**At1g63850, BTB/POZ domain-containing protein At1g63850, Arabidopsis thaliana**

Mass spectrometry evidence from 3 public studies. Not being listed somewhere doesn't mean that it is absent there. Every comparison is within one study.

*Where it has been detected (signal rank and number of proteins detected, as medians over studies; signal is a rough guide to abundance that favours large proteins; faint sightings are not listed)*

• seedling: rank 3300 of 5800 (1 study)

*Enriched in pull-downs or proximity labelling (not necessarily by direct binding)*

• TurboID-YFP-LTI6b pull-down vs untagged rhm1-1 background — streptavidin pull-downs from biotin-treated rhm1-1 mutant seedlings expressing TurboID-YFP-LTI6b vs streptavidin pull-downs from biotin-treated rhm1-1 mutant seedlings without TurboID construct — quantified only in LTI6b in rhm1-1 (n=3)
• TurboID-ROP6 pull-down vs TurboID-YFP alone, both IAA-treated — streptavidin pull-downs from 7-day-old Arabidopsis thaliana seedlings expressing TurboID-Venus-ROP6 vs streptavidin pull-downs from 7-day-old Arabidopsis thaliana seedlings expressing TurboID-YFP — quantified only in ROP6 IAA (n=3)